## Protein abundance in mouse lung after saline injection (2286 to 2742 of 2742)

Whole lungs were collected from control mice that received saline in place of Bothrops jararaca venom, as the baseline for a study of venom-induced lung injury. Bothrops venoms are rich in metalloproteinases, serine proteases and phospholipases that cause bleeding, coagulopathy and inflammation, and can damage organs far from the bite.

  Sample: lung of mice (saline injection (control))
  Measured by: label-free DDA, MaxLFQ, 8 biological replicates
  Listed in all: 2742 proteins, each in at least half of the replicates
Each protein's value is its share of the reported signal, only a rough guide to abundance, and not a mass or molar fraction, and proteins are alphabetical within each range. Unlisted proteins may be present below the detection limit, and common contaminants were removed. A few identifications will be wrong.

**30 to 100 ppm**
  Anks1a, Ankyrin repeat and SAM domain-containing protein 1A
  Cgnl1, Cingulin-like protein 1
  Commd2, COMM domain-containing protein 2
  Csnk2a2, Casein kinase II subunit alpha'
  Cul4a, Cullin-4A
  Dock6, Dedicator of cytokinesis protein 6
  Efemp1, EGF-containing fibulin-like extracellular matrix protein 1
  Gimap8, GTPase IMAP family member 8
  Gtf2f2, General transcription factor IIF subunit 2
  Itga5, Integrin alpha-5
  Llgl1, Lethal(2) giant larvae protein homolog 1
  Mfap1a, Microfibrillar-associated protein 1A
  Mgst1, Microsomal glutathione S-transferase 1
  Mtor, Serine/threonine-protein kinase mTOR
  Nudt9, ADP-ribose pyrophosphatase, mitochondrial
  Nup214, Nuclear pore complex protein Nup214
  Paip1, Polyadenylate-binding protein-interacting protein 1
  Phldb1, Pleckstrin homology-like domain family B member 1
  Ptgr2, Prostaglandin reductase 2
  Ptgr3, Prostaglandin reductase-3
  Rhob, Rho-related GTP-binding protein RhoB
  Sh3glb2, Endophilin-B2
  Smarcb1, SWI/SNF-related matrix-associated actin-dependent regulator of chromatin subfamily B member 1
  Sparcl1, SPARC-like protein 1
  Tecpr1, Tectonin beta-propeller repeat-containing protein 1
  Timm44, Mitochondrial import inner membrane translocase subunit TIM44
  Tmcc3, Transmembrane and coiled-coil domain protein 3
  Usp39, Ubiquitin carboxyl-terminal hydrolase 39
  Wdr82, WD repeat-containing protein 82

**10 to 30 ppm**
  Aarsd1, Alanyl-tRNA editing protein Aarsd1
  Abca8a, ABC-type organic anion transporter ABCA8A
  Abcf2, ATP-binding cassette sub-family F member 2
  Abraxas2, BRISC complex subunit Abraxas 2
  Acss2, Acetyl-coenzyme A synthetase, cytoplasmic
  Acvrl1, Activin receptor type-1-like
  Ada, Adenosine deaminase
  Adpgk, ADP-dependent glucokinase
  Adprh, ADP-ribosylhydrolase ARH1
  Agpat4, 1-acyl-sn-glycerol-3-phosphate acyltransferase delta
  Agps, Alkyldihydroxyacetonephosphate synthase, peroxisomal
  Ahcyl1, S-adenosylhomocysteine hydrolase-like protein 1
  Aip, AH receptor-interacting protein
  Akap13, A-kinase anchor protein 13
  Alox12, Polyunsaturated fatty acid lipoxygenase ALOX12
  Amdhd2, N-acetylglucosamine-6-phosphate deacetylase
  Ano1, Anoctamin-1
  Antxr2, Anthrax toxin receptor 2
  Ap1s1, AP-1 complex subunit sigma-1A
  Apool, MICOS complex subunit Mic27
  Arfgap2, ADP-ribosylation factor GTPase-activating protein 2
  Arfgap3, ADP-ribosylation factor GTPase-activating protein 3
  Arglu1, Arginine and glutamate-rich protein 1
  Arhgap29, Rho GTPase-activating protein 29
  Arhgap35, Rho GTPase-activating protein 35
  Arhgap45, Rho GTPase-activating protein 45
  Arhgef18, Rho guanine nucleotide exchange factor 18
  Armc6, Armadillo repeat-containing protein 6
  Asrgl1, Isoaspartyl peptidase/L-asparaginase
  Ate1, Arginyl-tRNA--protein transferase 1
  Atl2, Atlastin-2
  Atp13a1, Endoplasmic reticulum transmembrane helix translocase
  Atp6v0a1, V-type proton ATPase 116 kDa subunit a 1
  Auh, Methylglutaconyl-CoA hydratase, mitochondrial
  Aup1, Lipid droplet-regulating VLDL assembly factor AUP1
  Bag1, BAG family molecular chaperone regulator 1
  Bax, Apoptosis regulator BAX
  Bccip, BRCA2 and CDKN1A-interacting protein
  Birc6, Dual E2 ubiquitin-conjugating enzyme/E3 ubiquitin-protein ligase BIRC6
  Bmpr2, Bone morphogenetic protein receptor type-2
  Brox, BRO1 domain-containing protein BROX
  Bst2, Bone marrow stromal antigen 2
  Bud31, Protein BUD31 homolog
  C4bpa, C4b-binding protein
  Cacna2d1, Voltage-dependent calcium channel subunit alpha-2/delta-1
  Carm1, Histone-arginine methyltransferase CARM1
  Casp7, Caspase-7
  Cc2d1b, Coiled-coil and C2 domain-containing protein 1B
  Ccdc124, Coiled-coil domain-containing protein 124
  Cdh13, Cadherin-13
  Cdkn2aip, CDKN2A-interacting protein
  Celf2, CUGBP Elav-like family member 2
  Chmp5, Charged multivesicular body protein 5
  Chmp6, Charged multivesicular body protein 6
  Ciapin1, Anamorsin
  Clasp2, CLIP-associating protein 2
  Clptm1, Putative lipid scramblase CLPTM1
  Clybl, Citramalyl-CoA lyase, mitochondrial
  Cmbl, Carboxymethylenebutenolidase homolog
  Coasy, Bifunctional coenzyme A synthase
  Cog5, Conserved oligomeric Golgi complex subunit 5
  Cops7a, COP9 signalosome complex subunit 7a
  Coro2b, Coronin-2B
  Cpn2, Carboxypeptidase N subunit 2
  Cps1, Carbamoyl-phosphate synthase [ammonia], mitochondrial
  Cpsf6, Cleavage and polyadenylation specificity factor subunit 6
  Crym, Ketimine reductase mu-crystallin
  Cryzl1, Quinone oxidoreductase-like protein 1
  Ctcf, Transcriptional repressor CTCF
  Ctdsp1, Carboxy-terminal domain RNA polymerase II polypeptide A small phosphatase 1
  Ctps1, CTP synthase 1
  Ctsg, Cathepsin G
  Ctsh, Pro-cathepsin H
  Cwc15, Spliceosome-associated protein CWC15 homolog
  Cyb5r1, NADH-cytochrome b5 reductase 1
  Cygb, Cytoglobin
  Dab2, Disabled homolog 2
  Dab2ip, Disabled homolog 2-interacting protein
  Dbn1, Drebrin
  Dcn, Decorin
  Ddrgk1, DDRGK domain-containing protein 1
  Ddx46, Probable ATP-dependent RNA helicase DDX46
  Dennd4c, DENN domain-containing protein 4C
  Dgkh, Diacylglycerol kinase eta
  Dhx29, ATP-dependent RNA helicase DHX29
  Dipk2a, Divergent protein kinase domain 2A
  Dnajc1, DnaJ homolog subfamily C member 1
  Dnajc10, DnaJ homolog subfamily C member 10
  Dnajc7, DnaJ homolog subfamily C member 7
  Dnmt1, DNA (cytosine-5)-methyltransferase 1
  Dop1b, Protein DOP1B
  Dpm3, Dolichol-phosphate mannosyltransferase subunit 3
  Dpp9, Dipeptidyl peptidase 9
  Drap1, Dr1-associated corepressor
  Drg2, Developmentally-regulated GTP-binding protein 2
  Dsp, Desmoplakin
  Dus3l, tRNA-dihydrouridine(47) synthase [NAD(P)(+)]-like
  Echdc3, Enoyl-CoA hydratase domain-containing protein 3, mitochondrial
  Eef1e1, Eukaryotic translation elongation factor 1 epsilon-1
  Egflam, Pikachurin
  Eif2ak2, Interferon-induced, double-stranded RNA-activated protein kinase
  Eif2b2, Translation initiation factor eIF2B subunit beta
  Eif2b4, Translation initiation factor eIF2B subunit delta
  Eif4g3, Eukaryotic translation initiation factor 4 gamma 3
  Emc8, ER membrane protein complex subunit 8
  Emilin1, EMILIN-1
  Emp2, Epithelial membrane protein 2
  Epb41l1, Band 4.1-like protein 1
  Epm2aip1, EPM2A-interacting protein 1
  Eppk1, Epiplakin
  Erg, Transcriptional regulator ERG
  Ethe1, Persulfide dioxygenase ETHE1, mitochondrial
  Fam114a1, Protein Noxp20
  Fam136a, Protein FAM136A
  Fcsk, L-fucose kinase
  Fgd5, FYVE, RhoGEF and PH domain-containing protein 5
  Fgf1, Fibroblast growth factor 1
  Fkbp10, Peptidyl-prolyl cis-trans isomerase FKBP10
  Fkbp8, Peptidyl-prolyl cis-trans isomerase FKBP8
  Flrt3, Leucine-rich repeat transmembrane protein FLRT3
  Fmr1, Fragile X messenger ribonucleoprotein 1
  Fnta, Protein farnesyltransferase/geranylgeranyltransferase type-1 subunit alpha
  Frmd8, FERM domain-containing protein 8
  Fyco1, FYVE and coiled-coil domain-containing protein 1
  Fyn, Tyrosine-protein kinase Fyn
  Gak, Cyclin-G-associated kinase
  Galnt2, Polypeptide N-acetylgalactosaminyltransferase 2
  Galt, Galactose-1-phosphate uridylyltransferase
  Gap43, Neuromodulin
  Gba1, Lysosomal acid glucosylceramidase
  Gcat, 2-amino-3-ketobutyrate coenzyme A ligase, mitochondrial
  Gfus, GDP-L-fucose synthase
  Git2, ARF GTPase-activating protein GIT2
  Gk, Glycerol kinase
  Gmds, GDP-mannose 4,6 dehydratase
  Gmpr2, GMP reductase 2
  Gnl1, Guanine nucleotide-binding protein-like 1
  Gnpda1, Glucosamine-6-phosphate deaminase 1
  Gnpda2, Glucosamine-6-phosphate deaminase 2
  Golga5, Golgin subfamily A member 5
  Gopc, Golgi-associated PDZ and coiled-coil motif-containing protein
  Gorasp2, Golgi reassembly-stacking protein 2
  Gphn, Gephyrin
  Gpihbp1, Glycosylphosphatidylinositol-anchored high density lipoprotein-binding protein 1
  Gpld1, Phosphatidylinositol-glycan-specific phospholipase D
  Gpx8, Probable glutathione peroxidase 8
  Gvin1, Interferon-induced very large GTPase 1
  Hdhd3, Haloacid dehalogenase-like hydrolase domain-containing protein 3
  Heatr5b, HEAT repeat-containing protein 5B
  Herc4, Probable E3 ubiquitin-protein ligase HERC4
  Hint3, Adenosine 5'-monophosphoramidase HINT3
  Hk2, Hexokinase-2
  Hmbs, Porphobilinogen deaminase
  Hmcn1, Hemicentin-1
  Hnrnpdl, Heterogeneous nuclear ribonucleoprotein D-like
  Hs2st1, Heparan sulfate 2-O-sulfotransferase 1
  Hsd17b8, (3R)-3-hydroxyacyl-CoA dehydrogenase
  Hsdl2, Hydroxysteroid dehydrogenase-like protein 2
  Hspb6, Heat shock protein beta-6
  Htatsf1, 17S U2 SnRNP complex component HTATSF1
  Htt, Huntingtin
  Ifi30, Gamma-interferon-inducible lysosomal thiol reductase
  Ifit1, Antiviral innate immune response effector IFIT1
  Igbp1, Immunoglobulin-binding protein 1
  Igf2r, Cation-independent mannose-6-phosphate receptor
  Ikbkg, NF-kappa-B essential modulator
  Il1rap, Interleukin-1 receptor accessory protein
  Ipo9, Importin-9
  Irgm2, Immunity-related GTPase family M protein 2
  Iscu, Iron-sulfur cluster assembly enzyme ISCU
  Jak1, Tyrosine-protein kinase JAK1
  Jph2, Junctophilin-2
  Kbtbd11, Kelch repeat and BTB domain-containing protein 11
  Kif1c, Kinesin-like protein KIF1C
  Kif2a, Kinesin-like protein KIF2A
  Kif3b, Kinesin-like protein KIF3B
  Klc4, Kinesin light chain 4
  Klkb1, Plasma kallikrein
  Kpna3, Importin subunit alpha-4
  Kpna6, Importin subunit alpha-7
  Lactb2, Endoribonuclease LACTB2
  Lamb3, Laminin subunit beta-3
  Lamp2, Lysosome-associated membrane glycoprotein 2
  Lancl1, Glutathione S-transferase LANCL1
  Lemd2, LEM domain-containing protein 2
  Lims2, LIM and senescent cell antigen-like-containing domain protein 2
  Lipe, Hormone-sensitive lipase
  Lrch1, Leucine-rich repeat and calponin homology domain-containing protein 1
  Lrp4, Low-density lipoprotein receptor-related protein 4
  Luzp1, Leucine zipper protein 1
  Lyve1, Lymphatic vessel endothelial hyaluronic acid receptor 1
  Lztfl1, Leucine zipper transcription factor-like protein 1
  Mab21l4, Protein mab-21-like 4
  Magi3, Membrane-associated guanylate kinase, WW and PDZ domain-containing protein 3
  Map3k20, Mitogen-activated protein kinase kinase kinase 20
  Mapk9, Mitogen-activated protein kinase 9
  Mbl2, Mannose-binding protein C
  Mcm4, DNA replication licensing factor MCM4
  Mia2, Melanoma inhibitory activity protein 2
  Micu1, Calcium uptake protein 1, mitochondrial
  Mmgt1, ER membrane protein complex subunit 5
  Mocs1, Molybdenum cofactor biosynthesis protein 1
  Mon2, Protein MON2 homolog
  Mpp7, MAGUK p55 subfamily member 7
  Mri1, Methylthioribose-1-phosphate isomerase
  Msra, Mitochondrial peptide methionine sulfoxide reductase
  Mthfd1l, Monofunctional C1-tetrahydrofolate synthase, mitochondrial
  Mtmr6, Phosphatidylinositol-3,5-bisphosphate 3-phosphatase MTMR6
  Mtrex, Exosome RNA helicase MTR4
  Mvk, Mevalonate kinase
  Mycbp, c-Myc-binding protein
  Myo9b, Unconventional myosin-IXb
  Myom1, Myomesin-1
  Nadk2, NAD kinase 2, mitochondrial
  Nagk, N-acetyl-D-glucosamine kinase
  Ncbp1, Nuclear cap-binding protein subunit 1
  Ncbp2, Nuclear cap-binding protein subunit 2
  Ncf4, Neutrophil cytosol factor 4
  Nck2, Cytoplasmic protein NCK2
  Nek9, Serine/threonine-protein kinase Nek9
  Nfs1, Cysteine desulfurase
  Nhp2, H/ACA ribonucleoprotein complex subunit 2
  Nid2, Nidogen-2
  Nif3l1, NIF3-like protein 1
  Nlrx1, NLR family member X1
  Nostrin, Nostrin
  Nova2, RNA-binding protein Nova-2
  Nsdhl, Sterol-4-alpha-carboxylate 3-dehydrogenase, decarboxylating
  Nsun2, RNA cytosine C(5)-methyltransferase NSUN2
  Nubp1, Cytosolic Fe-S cluster assembly factor NUBP1
  Nucb1, Nucleobindin-1
  Nucb2, Nucleobindin-2
  Nudcd3, NudC domain-containing protein 3
  Nudt16, U8 snoRNA-decapping enzyme
  Nudt4, Diphosphoinositol polyphosphate phosphohydrolase 2
  Olfml3, Olfactomedin-like protein 3
  Osgep, tRNA N6-adenosine threonylcarbamoyltransferase
  Otud7b, OTU domain-containing protein 7B
  Oxr1, Oxidation resistance protein 1
  P01753, Ig heavy chain V region 186-1
  P01878, Ig alpha chain C region
  Pacsin3, Protein kinase C and casein kinase II substrate protein 3
  Pak4, Serine/threonine-protein kinase PAK 4
  Papss2, Bifunctional 3'-phosphoadenosine 5'-phosphosulfate synthase 2
  Pcyox1l, Prenylcysteine oxidase 1-like
  Pfdn1, Prefoldin subunit 1
  Pfdn5, Prefoldin subunit 5
  Phf11, PHD finger protein 11
  Phldb2, Pleckstrin homology-like domain family B member 2
  Pigs, GPI-anchor transamidase component PIGS
  Pik3c3, Phosphatidylinositol 3-kinase catalytic subunit type 3
  Pik3ca, Phosphatidylinositol 4,5-bisphosphate 3-kinase catalytic subunit alpha isoform
  Pin4, Peptidyl-prolyl cis-trans isomerase NIMA-interacting 4
  Pitpnm2, Membrane-associated phosphatidylinositol transfer protein 2
  Plbd1, Phospholipase B-like 1
  Plekho2, Pleckstrin homology domain-containing family O member 2
  Plod2, Procollagen-lysine,2-oxoglutarate 5-dioxygenase 2
  Plrg1, Pleiotropic regulator 1
  Pofut1, GDP-fucose protein O-fucosyltransferase 1
  Polr2a, DNA-directed RNA polymerase II subunit RPB1
  Ppif, Peptidyl-prolyl cis-trans isomerase F, mitochondrial
  Ppih, Peptidyl-prolyl cis-trans isomerase H
  Ppp1r11, E3 ubiquitin-protein ligase PPP1R11
  Ppp2r1b, Serine/threonine-protein phosphatase 2A 65 kDa regulatory subunit A beta isoform
  Ppp6r1, Serine/threonine-protein phosphatase 6 regulatory subunit 1
  Pqbp1, Polyglutamine-binding protein 1
  Prkd2, Serine/threonine-protein kinase D2
  Prkra, Interferon-inducible double-stranded RNA-dependent protein kinase activator A
  Prmt1, Protein arginine N-methyltransferase 1
  Prpf31, U4/U6 small nuclear ribonucleoprotein Prp31
  Prpf40a, Pre-mRNA-processing factor 40 homolog A
  Prrc2a, Protein PRRC2A
  Psat1, Phosphoserine aminotransferase
  Pum1, Pumilio homolog 1
  Pycr3, Pyrroline-5-carboxylate reductase 3
  Q9D937, Uncharacterized protein C11orf98 homolog
  Qsox1, Sulfhydryl oxidase 1
  Rab3gap2, Rab3 GTPase-activating protein non-catalytic subunit
  Rab4b, Ras-related protein Rab-4B
  Rad21, Double-strand-break repair protein rad21 homolog
  Rasa3, Ras GTPase-activating protein 3
  Raver1, Ribonucleoprotein PTB-binding 1
  Rbm17, Splicing factor 45
  Rcc1, Regulator of chromosome condensation
  Rcn1, Reticulocalbin-1
  Rcn2, Reticulocalbin-2
  Renbp, N-acylglucosamine 2-epimerase
  Reps2, RalBP1-associated Eps domain-containing protein 2
  Rgs10, Regulator of G-protein signaling 10
  Rin3, Ras and Rab interactor 3
  Ripor1, Rho family-interacting cell polarization regulator 1
  Rmdn3, Regulator of microtubule dynamics protein 3
  Rnf213, E3 ubiquitin-protein ligase RNF213
  Rp2, Protein XRP2
  Rpl37, Large ribosomal subunit protein eL37
  Rprd1b, Regulation of nuclear pre-mRNA domain-containing protein 1B
  Rraga, Ras-related GTP-binding protein A
  Rragc, Ras-related GTP-binding protein C
  Rtkn2, Rhotekin-2
  Rufy1, RUN and FYVE domain-containing protein 1
  Rusf1, RUS family member 1
  Sap18, Histone deacetylase complex subunit SAP18
  Sart1, U4/U6.U5 tri-snRNP-associated protein 1
  Sash1, SAM and SH3 domain-containing protein 1
  Scamp3, Secretory carrier-associated membrane protein 3
  Scpep1, Retinoid-inducible serine carboxypeptidase
  Sec63, Translocation protein SEC63 homolog
  Selenoh, Selenoprotein H
  Sephs2, Selenide, water dikinase 2
  Serpina3n, Serine protease inhibitor A3N
  Serpind1, Heparin cofactor 2
  Shmt1, Serine hydroxymethyltransferase, cytosolic
  Shroom3, Protein Shroom3
  Sipa1, Signal-induced proliferation-associated protein 1
  Skic8, Superkiller complex protein 8
  Skp1, S-phase kinase-associated protein 1
  Slc12a4, Solute carrier family 12 member 4
  Slc27a4, Long-chain fatty acid transport protein 4
  Slc44a1, Choline transporter-like protein 1
  Smarcd2, SWI/SNF-related matrix-associated actin-dependent regulator of chromatin subfamily D member 2
  Smpd2, Sphingomyelin phosphodiesterase 2
  Snca, Alpha-synuclein
  Spart, Spartin
  Specc1, Cytospin-B
  Srp14, Signal recognition particle 14 kDa protein
  Srrm1, Serine/arginine repetitive matrix protein 1
  Stag2, Cohesin subunit SA-2
  Stard10, START domain-containing protein 10
  Stard13, StAR-related lipid transfer protein 13
  Stau1, Double-stranded RNA-binding protein Staufen homolog 1
  Stoml2, Stomatin-like protein 2, mitochondrial
  Strip1, Striatin-interacting protein 1
  Strn4, Striatin-4
  Stub1, E3 ubiquitin-protein ligase CHIP
  Stx18, Syntaxin-18
  Stx2, Syntaxin-2
  Stx5, Syntaxin-5
  Stx8, Syntaxin-8
  Stxbp6, Syntaxin-binding protein 6
  Sumo2, Small ubiquitin-related modifier 2
  Suox, Sulfite oxidase, mitochondrial
  Supt5h, Transcription elongation factor SPT5
  Sympk, Symplekin
  Syne2, Nesprin-2
  Synj1, Synaptojanin-1
  Tap1, Antigen peptide transporter 1
  Tap2, Antigen peptide transporter 2
  Tbc1d15, TBC1 domain family member 15
  Tbcd, Tubulin-specific chaperone D
  Tbcel, Tubulin-specific chaperone cofactor E-like protein
  Tbk1, Serine/threonine-protein kinase TBK1
  Tbxas1, Thromboxane-A synthase
  Tcof1, Treacle protein
  Tgoln1, Trans-Golgi network integral membrane protein 1
  Tkfc, Triokinase/FMN cyclase
  Tmbim6, Bax inhibitor 1
  Tmx1, Thioredoxin-related transmembrane protein 1
  Tnpo2, Transportin-2
  Tor1aip2, Torsin-1A-interacting protein 2
  Trappc11, Trafficking protein particle complex subunit 11
  Trappc2l, Trafficking protein particle complex subunit 2-like protein
  Trappc5, Trafficking protein particle complex subunit 5
  Trim3, Tripartite motif-containing protein 3
  Trim72, Tripartite motif-containing protein 72
  Trip12, E3 ubiquitin-protein ligase TRIP12
  Ttc38, Tetratricopeptide repeat protein 38
  Ubfd1, Ubiquitin domain-containing protein UBFD1
  Ubl4a, Ubiquitin-like protein 4A
  Ubtf, Nucleolar transcription factor 1
  Uchl3, Ubiquitin carboxyl-terminal hydrolase isozyme L3
  Upp1, Uridine phosphorylase 1
  Usp24, Ubiquitin carboxyl-terminal hydrolase 24
  Usp47, Ubiquitin carboxyl-terminal hydrolase 47
  Vcam1, Vascular cell adhesion protein 1
  Vps45, Vacuolar protein sorting-associated protein 45
  Vsnl1, Visinin-like protein 1
  Vti1b, Vesicle transport through interaction with t-SNAREs homolog 1B
  Washc1, WASH complex subunit 1
  Washc4, WASH complex subunit 4
  Wbp11, WW domain-binding protein 11
  Wdr26, WD repeat-containing protein 26
  Wdr48, WD repeat-containing protein 48
  Xpo5, Exportin-5
  Xpo7, Exportin-7
  Ythdf3, YTH domain-containing family protein 3
  Zc2hc1a, Zinc finger C2HC domain-containing protein 1A
  Zc3h15, Zinc finger CCCH domain-containing protein 15
  Zc3h18, Zinc finger CCCH domain-containing protein 18
  Zc3h4, Zinc finger CCCH domain-containing protein 4
  Zcchc8, Zinc finger CCHC domain-containing protein 8
  Zfpl1, Zinc finger protein-like 1
  Zfr, Zinc finger RNA-binding protein
  Znf512, Zinc finger protein 512
  Zranb2, Zinc finger Ran-binding domain-containing protein 2
  Zzef1, Zinc finger ZZ-type and EF-hand domain-containing protein 1

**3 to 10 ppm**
  Ablim3, Actin-binding LIM protein 3
  Apob, Apolipoprotein B-100
  Appl2, DCC-interacting protein 13-beta
  Arhgef15, Rho guanine nucleotide exchange factor 15
  Baiap2l1, BAR/IMD domain-containing adapter protein 2-like 1
  Cherp, Calcium homeostasis endoplasmic reticulum protein
  Cmtr1, Cap-specific mRNA (nucleoside-2'-O-)-methyltransferase 1
  Cog1, Conserved oligomeric Golgi complex subunit 1
  Cog2, Conserved oligomeric Golgi complex subunit 2
  Dnajb1, DnaJ homolog subfamily B member 1
  Foxk1, Forkhead box protein K1
  Golga4, Golgin subfamily A member 4
  Hmgn2, Non-histone chromosomal protein HMG-17
  Inpp5k, Inositol polyphosphate 5-phosphatase K
  Ints5, Integrator complex subunit 5
  Lnpk, Endoplasmic reticulum junction formation protein lunapark
  Mcm7, DNA replication licensing factor MCM7
  Mmp2, 72 kDa type IV collagenase
  Mmrn2, Multimerin-2
  Naa25, N-alpha-acetyltransferase 25, NatB auxiliary subunit
  Nipbl, Nipped-B-like protein
  Pde4d, 3',5'-cyclic-AMP phosphodiesterase 4D
  Pggt1b, Geranylgeranyl transferase type-1 subunit beta
  Phactr4, Phosphatase and actin regulator 4
  Pik3cb, Phosphatidylinositol 4,5-bisphosphate 3-kinase catalytic subunit beta isoform
  Rabgef1, Rab5 GDP/GTP exchange factor
  Ralgapb, Ral GTPase-activating protein subunit beta
  Rftn1, Raftlin
  Rmdn1, Regulator of microtubule dynamics protein 1
  Sin3a, Paired amphipathic helix protein Sin3a
  Srsf4, Serine/arginine-rich splicing factor 4
  Tbc1d1, TBC1 domain family member 1
  Vps18, Vacuolar protein sorting-associated protein 18 homolog